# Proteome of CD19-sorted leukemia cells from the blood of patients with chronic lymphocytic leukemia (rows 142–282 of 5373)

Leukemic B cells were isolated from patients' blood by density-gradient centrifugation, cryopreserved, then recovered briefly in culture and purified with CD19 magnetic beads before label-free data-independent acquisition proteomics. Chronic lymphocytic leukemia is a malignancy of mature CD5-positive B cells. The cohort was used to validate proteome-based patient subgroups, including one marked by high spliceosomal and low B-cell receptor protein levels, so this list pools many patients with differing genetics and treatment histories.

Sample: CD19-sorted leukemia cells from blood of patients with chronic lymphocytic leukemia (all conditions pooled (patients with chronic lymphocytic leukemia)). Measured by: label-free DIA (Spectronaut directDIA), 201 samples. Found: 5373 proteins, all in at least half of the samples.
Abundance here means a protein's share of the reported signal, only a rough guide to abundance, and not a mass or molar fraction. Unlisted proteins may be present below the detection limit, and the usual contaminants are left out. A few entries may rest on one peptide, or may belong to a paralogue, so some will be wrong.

BANF1 – Barrier-to-autointegration factor | 720 ppm
RPS25 – Small ribosomal subunit protein eS25 | 720 ppm
MIF – Macrophage migration inhibitory factor | 710 ppm
RPLP0 – Large ribosomal subunit protein uL10 | 710 ppm
PHB2 – Prohibitin-2 | 710 ppm
ACADM – Medium-chain specific acyl-CoA dehydrogenase, mitochondrial | 710 ppm
RPS16 – Small ribosomal subunit protein uS9 | 710 ppm
HSPA5 – Endoplasmic reticulum chaperone BiP | 710 ppm
CAPZA1 – F-actin-capping protein subunit alpha-1 | 710 ppm
ACO2 – Aconitate hydratase, mitochondrial | 700 ppm
CLIC1 – Chloride intracellular channel protein 1 | 700 ppm
HCLS1 – Hematopoietic lineage cell-specific protein | 690 ppm
YWHAQ – 14-3-3 protein theta | 690 ppm
UBE2I – SUMO-conjugating enzyme UBC9 | 680 ppm
RPL10A – Large ribosomal subunit protein uL1 | 680 ppm
CAPG – Macrophage-capping protein | 670 ppm
SOD2 – Superoxide dismutase [Mn], mitochondrial | 670 ppm
HSP90B1 – Endoplasmin | 670 ppm
ENO3 – Beta-enolase | 660 ppm, detected in 200 of 201
TRIM28 – Transcription intermediary factor 1-beta | 660 ppm
PARK7 – Parkinson disease protein 7 | 660 ppm
RPS6 – Small ribosomal subunit protein eS6 | 650 ppm
MYH9 – Myosin-9 | 650 ppm
RPS8 – Small ribosomal subunit protein eS8 | 640 ppm
L3MBTL3 – Lethal(3)malignant brain tumor-like protein 3 | 640 ppm, detected in 149 of 201
HSD17B10 – 3-hydroxyacyl-CoA dehydrogenase type-2 | 640 ppm
LMNB2 – Lamin-B2 | 630 ppm
ATP5F1C – ATP synthase F(1) complex subunit gamma, mitochondrial | 630 ppm
RPL23A – Large ribosomal subunit protein uL23 | 630 ppm
VDAC3 – Non-selective voltage-gated ion channel VDAC3 | 620 ppm
RPL13A – Large ribosomal subunit protein uL13 | 620 ppm
LSM5 – U6 snRNA-associated Sm-like protein LSm5 | 620 ppm
GGT1/SNRPD3 – Glutathione hydrolase 1 proenzyme | 620 ppm
PRDX6 – Peroxiredoxin-6 | 610 ppm
ATP5F1D – ATP synthase F(1) complex subunit delta, mitochondrial | 610 ppm
SNRPD2 – Small nuclear ribonucleoprotein Sm D2 | 610 ppm
ECH1 – Delta(3,5)-Delta(2,4)-dienoyl-CoA isomerase, mitochondrial | 610 ppm
RPL11 – Large ribosomal subunit protein uL5 | 610 ppm
PDCD4 – Programmed cell death protein 4 | 590 ppm
CYB5R3 – NADH-cytochrome b5 reductase 3 | 590 ppm
SLC25A6 – ADP/ATP translocase 3 | 590 ppm
RPL26/RPL26L1 – Large ribosomal subunit protein uL24 | 590 ppm
S100A10 – Protein S100-A10 | 580 ppm, detected in 199 of 201
SRP14 – Signal recognition particle 14 kDa protein | 580 ppm
COTL1 – Coactosin-like protein | 580 ppm
PTPRC – Receptor-type tyrosine-protein phosphatase C | 580 ppm
GOT2 – Aspartate aminotransferase, mitochondrial | 580 ppm
PCBP2 – Poly(rC)-binding protein 2 | 580 ppm
HNRNPR – Heterogeneous nuclear ribonucleoprotein R | 570 ppm
SH3BGRL – Adapter SH3BGRL | 570 ppm
COX4I1 – Cytochrome c oxidase subunit 4 isoform 1, mitochondrial | 570 ppm
LDHA – L-lactate dehydrogenase A chain | 570 ppm
ANXA6 – Annexin A6 | 570 ppm
IFI16 – Gamma-interferon-inducible protein 16 | 560 ppm
EXOC3L2 – Exocyst complex component 3-like protein 2 | 560 ppm
ILF3 – Interleukin enhancer-binding factor 3 | 560 ppm
SERPINB1 – Leukocyte elastase inhibitor | 560 ppm
HNRNPDL – Heterogeneous nuclear ribonucleoprotein D-like | 560 ppm
RPL13 – Large ribosomal subunit protein eL13 | 560 ppm
RPL31 – Large ribosomal subunit protein eL31 | 550 ppm
KHSRP – Far upstream element-binding protein 2 | 550 ppm
TUBA4A – Tubulin alpha-4A chain | 550 ppm
LASP1 – LIM and SH3 domain protein 1 | 550 ppm
ILF2 – Interleukin enhancer-binding factor 2 | 550 ppm
RPS13 – Small ribosomal subunit protein uS15 | 550 ppm
RPL35 – Large ribosomal subunit protein uL29 | 550 ppm, detected in 198 of 201
RPS7 – Small ribosomal subunit protein eS7 | 550 ppm
DHX9 – ATP-dependent RNA helicase A | 540 ppm
ANXA11 – Annexin A11 | 540 ppm
GDI2 – Rab GDP dissociation inhibitor beta | 540 ppm
MSN – Moesin | 540 ppm
RPL27A – Large ribosomal subunit protein uL15 | 540 ppm
RPLP2 – Large ribosomal subunit protein P2 | 540 ppm
HSPA1A/HSPA1B – Heat shock 70 kDa protein 1A | 530 ppm
RPL27 – Large ribosomal subunit protein eL27 | 530 ppm
ETFB – Electron transfer flavoprotein subunit beta | 530 ppm
DECR1 – 2,4-dienoyl-CoA reductase [(3E)-enoyl-CoA-producing], mitochondrial | 530 ppm
ANP32A – Acidic leucine-rich nuclear phosphoprotein 32 family member A | 530 ppm
RAB7A – Ras-related protein Rab-7a | 530 ppm
RACK1 – Small ribosomal subunit protein RACK1 | 520 ppm
COX5B – Cytochrome c oxidase subunit 5B, mitochondrial | 520 ppm
HNRNPA3 – Heterogeneous nuclear ribonucleoprotein A3 | 520 ppm
ATP5MD – ATP synthase membrane subunit DAPIT | 520 ppm
TNFRSF11B – Tumor necrosis factor receptor superfamily member 11B | 520 ppm, detected in 196 of 201
RPL14 – Large ribosomal subunit protein eL14 | 520 ppm
HNRNPL – Heterogeneous nuclear ribonucleoprotein L | 520 ppm
HVCN1 – Voltage-gated hydrogen channel 1 | 520 ppm
HADHA – Trifunctional enzyme subunit alpha, mitochondrial | 520 ppm
COX7A2 – Cytochrome c oxidase subunit 7A2, mitochondrial | 510 ppm
GSTO1 – Glutathione S-transferase omega-1 | 510 ppm
PTPN6 – Tyrosine-protein phosphatase non-receptor type 6 | 510 ppm
ETFA – Electron transfer flavoprotein subunit alpha, mitochondrial | 510 ppm
ATXN2 – Ataxin-2 | 510 ppm, detected in 197 of 201
RBM14 – RNA-binding protein 14 | 510 ppm
NONO – Non-POU domain-containing octamer-binding protein | 500 ppm
COX6C – Cytochrome c oxidase subunit 6C | 500 ppm
RPL12 – Large ribosomal subunit protein uL11 | 500 ppm
SRSF2 – Serine/arginine-rich splicing factor 2 | 490 ppm
ATP5ME – ATP synthase F(0) complex subunit e, mitochondrial | 490 ppm
ATP5PO – ATP synthase peripheral stalk subunit OSCP, mitochondrial | 490 ppm
RPS3A – Small ribosomal subunit protein eS1 | 490 ppm
ATP2A3 – Sarcoplasmic/endoplasmic reticulum calcium ATPase 3 | 490 ppm
ELAVL1 – ELAV-like protein 1 | 490 ppm
LGALS1 – Galectin-1 | 480 ppm
WDR1 – WD repeat-containing protein 1 | 480 ppm
SLC25A24 – Mitochondrial adenyl nucleotide antiporter SLC25A24 | 480 ppm
GRB2 – Growth factor receptor-bound protein 2 | 480 ppm
ARPC3 – Actin-related protein 2/3 complex subunit 3 | 470 ppm
TKT – Transketolase | 470 ppm
DDX17 – Probable ATP-dependent RNA helicase DDX17 | 470 ppm
ANP32E – Acidic leucine-rich nuclear phosphoprotein 32 family member E | 460 ppm
UBE2N – Ubiquitin-conjugating enzyme E2 N | 460 ppm
RPN1 – Dolichyl-diphosphooligosaccharide--protein glycosyltransferase subunit 1 | 450 ppm
MT-CO2 – Cytochrome c oxidase subunit 2 | 450 ppm
RPS10 – Small ribosomal subunit protein eS10 | 450 ppm
SERPINB9 – Serpin B9 | 440 ppm
MNDA – Myeloid cell nuclear differentiation antigen | 440 ppm
SEPTIN9 – Septin-9 | 440 ppm
PDIA6 – Protein disulfide-isomerase A6 | 440 ppm
RPS19 – Small ribosomal subunit protein eS19 | 440 ppm
RNH1 – Ribonuclease inhibitor | 430 ppm
SHMT2 – Serine hydroxymethyltransferase, mitochondrial | 430 ppm
CCT8 – T-complex protein 1 subunit theta | 430 ppm
RPL7 – Large ribosomal subunit protein uL30 | 430 ppm
ALOX5 – Polyunsaturated fatty acid 5-lipoxygenase | 430 ppm
SNU13 – NHP2-like protein 1 | 420 ppm
APRT – Adenine phosphoribosyltransferase | 420 ppm
LSM2 – U6 snRNA-associated Sm-like protein LSm2 | 420 ppm
POLR3B – DNA-directed RNA polymerase III subunit RPC2 | 420 ppm
CAND1 – Cullin-associated NEDD8-dissociated protein 1 | 410 ppm
NASP – Nuclear autoantigenic sperm protein | 410 ppm
PTMA – Prothymosin alpha | 410 ppm
SH3BGRL3 – SH3 domain-binding glutamic acid-rich-like protein 3 | 410 ppm
RPS11 – Small ribosomal subunit protein uS17 | 410 ppm
PGM2 – Phosphopentomutase | 410 ppm
ANP32B – Acidic leucine-rich nuclear phosphoprotein 32 family member B | 410 ppm
RPS2 – Small ribosomal subunit protein uS5 | 400 ppm
ARL6IP5 – PRA1 family protein 3 | 400 ppm
GNAI2 – Guanine nucleotide-binding protein G(i) subunit alpha-2 | 400 ppm
TTC33 – Tetratricopeptide repeat protein 33 | 400 ppm, detected in 187 of 201
GLUD1 – Glutamate dehydrogenase 1, mitochondrial | 400 ppm